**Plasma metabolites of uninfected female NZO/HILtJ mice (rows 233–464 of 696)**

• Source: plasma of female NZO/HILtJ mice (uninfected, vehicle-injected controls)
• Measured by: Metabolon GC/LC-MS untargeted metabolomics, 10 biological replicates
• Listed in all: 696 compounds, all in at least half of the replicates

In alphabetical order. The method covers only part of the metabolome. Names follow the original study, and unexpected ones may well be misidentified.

| compound | found in |
| --- | --- |
| Deoxycholic acid | 10/10 |
| DG 14:0_18:1 or DG 16:0_16:1 (tentative) | 10/10 |
| DG 16:0_18:1 (tentative) | 10/10 |
| DG 16:0_18:2 (tentative) | 10/10 |
| DG 16:0_18:3 (tentative) | 10/10 |
| DG 16:0_20:4 (tentative) | 10/10 |
| DG 16:1_18:2 (tentative) | 10/10 |
| DG 16:1_18:2 or DG 16:0_18:3 (tentative) | 10/10 |
| DG 16:1_20:4 (tentative) | 10/10 |
| DG 18:0/20:4 (tentative) | 10/10 |
| DG 18:0_18:2 (tentative) | 8/10 |
| DG 18:1_18:1 (tentative) | 10/10 |
| DG 18:1_18:2 | 10/10 |
| DG 18:1_20:4 (tentative) | 10/10 |
| DG 18:2_18:2 (tentative) | 10/10 |
| DG 18:2_18:3 (tentative) | 10/10 |
| DG 18:2_20:4 (tentative) | 10/10 |
| DG 18:2_22:6 (tentative) | 10/10 |
| DHA | 10/10 |
| Dihydrobiopterin | 10/10 |
| Dihydrocaffeic acid sulfate | 10/10 |
| Dihydroferulic acid | 9/10 |
| Dihydroferulic acid sulfate | 10/10 |
| Dihydroorotic acid | 10/10 |
| Dihydrothymine | 9/10 |
| Dimethyl sulfone | 9/10 |
| Dimethylglycine | 10/10 |
| Docosanedioic acid | 10/10 |
| Dodecanedioic acid | 10/10 |
| Dopamine 3-O-sulfate | 9/10 |
| Ectoine | 7/10 |
| Eicosanedioic acid | 10/10 |
| EPA | 10/10 |
| Equol glucuronide | 10/10 |
| Equol sulfate | 10/10 |
| Ergothioneine | 10/10 |
| Erythritol | 10/10 |
| Erythronic acid (tentative) | 10/10 |
| Ethyl glucuronide | 7/10 |
| Ethylmalonic acid | 10/10 |
| FA 10:0 | 10/10 |
| FA 10:1 (tentative) | 10/10 |
| FA 11:1 | 10/10 |
| FA 12:0 | 10/10 |
| FA 12:2 (tentative) | 10/10 |
| FA 14:1 | 10/10 |
| FA 14:2 (tentative) | 10/10 |
| FA 16:1;DC (tentative) | 10/10 |
| FA 16:2 | 10/10 |
| FA 17:0 | 10/10 |
| FA 17:1 | 10/10 |
| FA 18:3 | 10/10 |
| FA 19:0 | 10/10 |
| FA 19:1 | 10/10 |
| FA 20:0 | 10/10 |
| FA 20:1 | 10/10 |
| FA 20:2 | 10/10 |
| FA 20:3 | 10/10 |
| FA 22:1 | 10/10 |
| FA 22:2 | 10/10 |
| FA 22:3 (tentative) | 7/10 |
| FA 22:4 | 10/10 |
| FA 22:5 | 10/10 |
| FA 24:6 | 10/10 |
| FA 6:0 | 10/10 |
| FA 7:1;DC (tentative) | 8/10 |
| FA 8:0 | 10/10 |
| FAD | 10/10 |
| Ferulic acid | 10/10 |
| Ferulic acid 4-sulfate | 10/10 |
| Formiminoglutamic acid | 10/10 |
| Fructose | 10/10 |
| Fumaric acid | 10/10 |
| Galactonic acid | 10/10 |
| gamma-Glutamyl-epsilon-lysine | 6/10 |
| gamma-Glutamylalanine | 7/10 |
| gamma-Glutamylcitrulline (tentative) | 10/10 |
| gamma-Glutamylglutamic acid | 10/10 |
| gamma-Glutamylglutamine | 10/10 |
| gamma-Glutamylglycine | 10/10 |
| gamma-Glutamylhistidine | 10/10 |
| gamma-Glutamylisoleucine (tentative) | 10/10 |
| gamma-Glutamylleucine | 10/10 |
| gamma-Glutamyllysine | 10/10 |
| gamma-Glutamylmethionine | 10/10 |
| gamma-Glutamylphenylalanine | 10/10 |
| gamma-Glutamylthreonine | 10/10 |
| gamma-Glutamyltryptophan | 10/10 |
| gamma-Glutamyltyrosine | 10/10 |
| gamma-Glutamylvaline | 10/10 |
| gamma-Tocopherol or beta-Tocopherol | 10/10 |
| Genistein | 10/10 |
| Genistein glucuronide (tentative) | 10/10 |
| Genistein sulfate (tentative) | 10/10 |
| Gentisic acid | 10/10 |
| Gluconic acid | 10/10 |
| Glucose | 10/10 |
| Glucuronic acid | 10/10 |
| Glutamic acid | 10/10 |
| Glutamine | 10/10 |
| Glutaric acid | 10/10 |
| Glutathione disulfide | 10/10 |
| Glyceric acid | 10/10 |
| Glycerol | 10/10 |
| Glycerol 3-phosphate | 10/10 |
| Glycerophosphocholine | 10/10 |
| Glycerophosphoethanolamine | 10/10 |
| Glycerophosphoglycerol | 10/10 |
| Glycine | 10/10 |
| Glycitein sulfate | 10/10 |
| Glycolic acid | 10/10 |
| Guaiacol sulfate | 10/10 |
| Guanidoacetic acid | 10/10 |
| Guanosine | 7/10 |
| Gulonic acid (tentative) | 10/10 |
| Heme | 10/10 |
| Hercynine (tentative) | 10/10 |
| Hexadecanedioic acid | 10/10 |
| Hexanoylglycine | 10/10 |
| HexCer 18:1;O2/16:0 | 10/10 |
| HexCer 18:1;O2/18:0 | 10/10 |
| HexCer 18:1;O2/24:1 (tentative) | 10/10 |
| HexCer 38:1;O2 (tentative) | 10/10 |
| HexCer 41:2;O2 (tentative) | 10/10 |
| Hippuric acid | 10/10 |
| Histidine | 10/10 |
| Homoarginine | 10/10 |
| Homocitrulline | 10/10 |
| Homostachydrine (tentative) | 10/10 |
| Homovanillic acid sulfate | 9/10 |
| Hydantoin-5-propionic acid | 9/10 |
| Hydroquinone sulfate | 10/10 |
| Hydroxyasparagine (tentative) | 8/10 |
| Hypotaurine | 10/10 |
| Imidazoleacetic acid | 7/10 |
| Imidazolelactic acid | 8/10 |
| Imidazolepropionic acid | 10/10 |
| Iminodiacetic acid | 10/10 |
| IMP | 8/10 |
| Indole-3-carboxaldehyde | 10/10 |
| Indole-3-carboxylic acid | 10/10 |
| Indoleacetic acid | 10/10 |
| Indoleacetylcarnitine (tentative) | 10/10 |
| Indoleacetylglycine | 10/10 |
| Indoleacrylic acid | 10/10 |
| Indolelactic acid | 10/10 |
| Indolepropionic acid | 10/10 |
| Indolepropionylglycine | 10/10 |
| Indoxyl sulfate | 10/10 |
| Inosine | 10/10 |
| Isocaproylglycine | 10/10 |
| Isocitric lactone | 10/10 |
| Isoleucine | 10/10 |
| Isovaleric acid | 10/10 |
| Isovalerylglycine | 10/10 |
| Kynurenic acid | 10/10 |
| Kynurenine | 10/10 |
| LacCer 18:1;O2/16:0 | 8/10 |
| Lactic acid | 10/10 |
| Leucine | 10/10 |
| Linoleic acid | 10/10 |
| Linoleoyl ethanolamide | 10/10 |
| LPC 16:0 | 10/10 |
| LPC 16:0 (tentative) | 10/10 |
| LPC 16:1 (tentative) | 10/10 |
| LPC 18:0 | 10/10 |
| LPC 18:1 | 10/10 |
| LPC 18:2 | 10/10 |
| LPC 18:3 (tentative) | 10/10 |
| LPC 20:4 (tentative) | 10/10 |
| LPC 24:0 | 10/10 |
| LPC P-16:0 (tentative) | 10/10 |
| LPE 16:0 | 10/10 |
| LPE 18:0 | 10/10 |
| LPE 18:0 (tentative) | 10/10 |
| LPE 18:1 | 10/10 |
| LPE 18:2 (tentative) | 10/10 |
| LPE 20:4 (tentative) | 10/10 |
| LPE P-16:0 (tentative) | 10/10 |
| LPE P-18:0 (tentative) | 10/10 |
| LPE P-18:1 (tentative) | 10/10 |
| LPG 16:0 (tentative) | 10/10 |
| LPG 18:1 (tentative) | 7/10 |
| LPG 18:2 (tentative) | 10/10 |
| LPI 16:0 | 10/10 |
| LPI 18:0 | 10/10 |
| LPI 18:1 | 10/10 |
| LPI 18:2 (tentative) | 10/10 |
| LPI 20:4 (tentative) | 10/10 |
| Lysine | 10/10 |
| Maleic acid | 10/10 |
| Malic acid | 10/10 |
| Malonic acid | 10/10 |
| Mannitol or Sorbitol | 10/10 |
| Mannonic acid (tentative) | 9/10 |
| Mannose | 10/10 |
| Methionine | 10/10 |
| Methionine sulfone | 10/10 |
| Methionine sulfoxide | 10/10 |
| Methyl glucopyranoside | 10/10 |
| Methyl indole-3-acetate | 10/10 |
| Methylmalonic acid | 10/10 |
| Methylsuccinic acid | 10/10 |
| MG 14:0 | 5/10 |
| MG 16:0 | 10/10 |
| MG 16:1 (tentative) | 10/10 |
| MG 17:1 (tentative) | 10/10 |
| MG 18:1 | 10/10 |
| MG 18:2 | 10/10 |
| MG 18:3 | 10/10 |
| MG 20:2 | 8/10 |
| MG 20:3 | 10/10 |
| MG 20:4 | 10/10 |
| MG 22:6 | 10/10 |
| myo-Inositol | 10/10 |
| Myristic acid | 10/10 |
| N,N,N-Trimethyl-5-aminovaleric acid | 10/10 |
| N,N,N-Trimethyl-alanylproline betaine | 10/10 |
| N-Acetyl-1-methylhistidine (tentative) | 9/10 |
| N-Acetyl-2-aminooctanoic acid (tentative) | 10/10 |
| N-Acetyl-3-methylhistidine (tentative) | 10/10 |
| N-Acetyl-beta-alanine | 10/10 |
| N-Acetylalanine | 10/10 |
| N-Acetylarginine | 10/10 |
| N-Acetylasparagine | 10/10 |
| N-Acetylaspartic acid | 10/10 |
| N-Acetylcitrulline | 10/10 |
| N-Acetylglutamic acid | 10/10 |
| N-Acetylglutamine | 10/10 |
| N-Acetylglycine | 8/10 |
| N-Acetylhistidine | 10/10 |
| N-Acetylhomocitrulline | 10/10 |